# Sus scrofa SLA2 (MHC class I antigen) [A0A2Z1I3G9]

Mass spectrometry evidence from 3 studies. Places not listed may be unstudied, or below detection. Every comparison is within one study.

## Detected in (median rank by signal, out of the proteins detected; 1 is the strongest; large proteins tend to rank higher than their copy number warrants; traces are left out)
- peripheral blood mononuclear cells  no. 1700 of 2800 (1 study)
- pancreas  no. 3700 of 6900 (1 study)
- pancreatic ductal organoids  no. 4100 of 8300 (1 study)